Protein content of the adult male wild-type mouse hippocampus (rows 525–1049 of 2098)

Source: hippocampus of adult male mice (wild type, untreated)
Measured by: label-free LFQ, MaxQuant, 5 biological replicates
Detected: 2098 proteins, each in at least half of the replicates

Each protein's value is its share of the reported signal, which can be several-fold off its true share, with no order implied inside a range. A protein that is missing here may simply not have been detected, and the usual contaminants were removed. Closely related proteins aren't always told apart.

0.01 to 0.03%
Aars1
Abi1
Abr
Acadl
Acat2
Acot13
Actn4
Actr1b
Actr3b
Acyp1
Adam22
Agap2
Agap3
Agk
Ahcy
Ahsa1
Ak3
Ak4
Alad
Alcam
Aldh1b1
Aldh7a1
Alg2
Ank3
Anks1b
Anp32a
Anxa5
Anxa7
Ap2s1
Ap3b2
Ap3d1
Apoa1
Apoo
App
Arf6
Arfgap1
Arhgap1
Arpc3
Arpc5l
Atcay
Atic
Atl1
Atox1
Atp5mf
Atp5mk
Atp6v1f
Atp8a1
Auh
Baiap2
Bcas1
Bcat1
Blmh
Bphl
Bpnt1
Brk1
Brsk1
Bsg
C1qbp
Ca1
Cacna2d1
Cacng8
Cacybp
Cadm1
Cadm4
Calb2
Camk1d
Camk2d
Capn2
Caskin1
Ccdc85a
Cdc37
Cdh2
Cdk5
Cds2
Celf2
Cend1
Cfl2
Chchd3
Chchd6
Chordc1
Clasp2
Cmpk1
Cnksr2
Cops4
Coro1b
Coro1c
Coro2b
Cotl1
Cox5b
Cox6c
Cpe
Cplx1
Crk
Csnk2a1
Csnk2b
Cstb
Ctnnd2
Ctsb
Cul3
Cyb5b
Cyb5r3
Dars1
Dbnl
Ddb1
Ddt
Ddx1
Ddx5
Dhx9
Diras2
Dlg3
Dnaja1
Dnaja2
Dnm2
Dnm3
Dusp3
Dync1i1
Dync1i2
Dync1li2
Dynlrb1
Echs1
Eef1b
Efhd2
Ehd1
Eif4b
Eif4h
Elob
Epha4
Epn1
Eprs1
Erc2
Erh
Etfdh
Ezr
Fahd2a
Farsa
Fbxo2
Fkbp2
Fkbp4
Flot1
Fth1
Fus
G3bp2
Gad1
Gad2
Ganab
Gdap1
Gdap1l1
Git1
Gja1
Glg1
Glod4
Gmfb
Gmps
Gnaz
Gnb5
Gng2
Gng3
Gnl1
Gpd1
Gpd1l
Gpr158
Gprin1
Grb2
Grhpr
Gria1
Grn
Gsk3b
Gsn
Gspt1
Gsr
Hacd3
Hadh
Hadhb
Hagh
Hdgf
Hdgfl3
Hdhd2
Hepacam
Hibadh
Hist1h2bp/H2bc12/H2bc4/…
Hmox2
Hnrnpa0
Hnrnpc
Hnrnpdl
Hnrnph1
Hnrnpm
Hras/Nras
Hsbp1
Hsd17b10
Hspa1a/Hspa1b
Hspa2
Hyou1
Iars2
Idh1
Impa1
Ipo5
Iqsec1
Itpa
Itpka
Itpr1
Ivd
Kbtbd11
Kctd12
Kgd4
Kiaa0513
Kif21a
Kif2a
Klc1
L1cam
Lancl1
Lancl2
Lasp1
Lgalsl
Lmna
Lonp1
Lrp1
Lrpprc
Lta4h
Lxn
Lypla2
Macf1
Madd
Maob
Map1lc3a
Map2k4
Mapk3
Mapre1
Mapre2
Mcu
Me1
Mgll
Mpc2
Mpi
Mpp2
Mpst
Myl12b
Myo18a
Naca
Nap1l1
Nap1l4
Nars1
Naxd
Naxe
Nbea
Ncam2
Ncl
Ndrg1
Ndrg3
Ndrg4
Ndufa11
Ndufa12
Ndufa13
Ndufa3
Ndufa5
Ndufb4
Ndufb7
Ndufb8
Ndufb9
Ndufc2
Ndufs4
Ndufs5
Ndufs6
Ndufs8
Nebl
Necap1
Nectin4
Negr1
Nherf1
Nipsnap2
Nmt1
Nono
Npm1
Nptxr
Nt5c
Nt5dc3
Ntm
Nudc
Nudt3
Nutf2
Oat
Ogt
Ola1
Omg
P4hb
Pacs1
Pals2
Pcbp2
Pcca
Pccb
Pcsk1n
Pdcd6ip
Pde1a
Pdia6
Pgd
Pgm2l1
Pgp
Pgrmc1
Phyhipl
Pin1
Pip4k2c
Plppr4
Pls3
Plxna4
Ppa2
Ppfia3
Ppid
Ppp1cb
Ppp1r9b
Ppp3cb
Ppp5c
Prep
Prkaca
Prkar2a
Prkar2b
Prkca
Psat1
Psma1
Psma2
Psma3
Psma4
Psma6
Psma7/Psma8
Psmb1
Psmb3
Psmb4
Psmb5
Psmb6
Psmb7
Psmc2
Psmc3
Psmc4
Psmc5
Psmc6
Psmd1
Psmd11
Psmd2
Psmd7
Ptpa
Ptprs
Pvalb
Pygm
Pzp
Rab18
Rab1b
Rab35
Rab5c
Rack1
Rala
Ranbp1
Rap1a
Rap2b
Rapgef2
Rasal1
Rbbp4
Rbbp9
Rgs7
Rhog
Rock2
Rpl10/Rpl10l
Rpl12
Rpl13
Rpl18
Rpl22
Rpl23
Rpl27
Rpl3
Rpl4
Rpl5
Rpl6
Rpl7
Rpl8
Rpl9
Rplp0
Rplp1
Rpn1
Rps14
Rps17
Rps18
Rps19
Rps3
Rps3a
Rps4x
Rps8
Rtcb
Rufy3
Ryr2
S100b
Samm50
Sbf1
Scamp5
Sdhb
Sec22b
Sec31a
Septin2
Septin4
Septin9
Serbp1
Serpina1a
Serpina3k
Set
Sfxn1
Sfxn5
Sgip1
Sh3glb2
Slc1a4
Slc2a3
Slc32a1
Slc6a11
Slc8a1
Snap47
Snd1
Snx1
Spr
Sptb
Srsf7
St13
Stmn1
Stx12
Suclg2
Sugt1
Syncrip
Syngr3
Syt2
Taldo1
Tardbp
Tceal3
Timm9
Tln2
Tmod2
Tom1l2
Tomm70
Tpp2
Tprg1l
Trim2
Tspan2
Tst
Ttyh1
Twf1
Twf2
Txnl1
Ube2l3
Ube2v2/Ube2v1
Ubqln1
Ubqln2
Uchl3/Uchl4
Ugp2
Uqcrq
Usp14
Usp9x
Vapa
Vapb
Vcan
Vcl
Vps26b
Vps29
Wars1
Wdr37
Wipf3

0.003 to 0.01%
Abhd12
Ablim2
Acaa1a/Acaa1b
Afg3l2
Aifm1
Ak5
Akr7a2
Atp1b3
Atp6v0c
Btf3l4
Cask
Clic4
Clip2
Cox7a2l
Cryab
Cse1l
Cyb5a
Dctn4
Dock3
Dynlt3
Eif3g
Eloc
Enoph1
Epdr1
Get3
Grin1
H1-0
H1-4
Hnrnpul2
Homer1
Ly6h
Mat2a
Mff
Ndufa2
Ndufab1
Nlgn3
Pdia4
Ppm1h
Ppme1
Ppp1r1a
Ppp2r5e
Psmc1
Pspc1
Ptprd
Rad23b
Rida
Rogdi
Rpl11
Rpl17
Rpl23a
Rpl32
Rps11
Rps12
Rps2
Rps6
Rps7
Snph
Snrpb/Snrpn
Srgap3
Stam
Stxbp5l
Sult4a1
Timm8a1
Tpd52l2
Tsfm
Uba5
Ube2o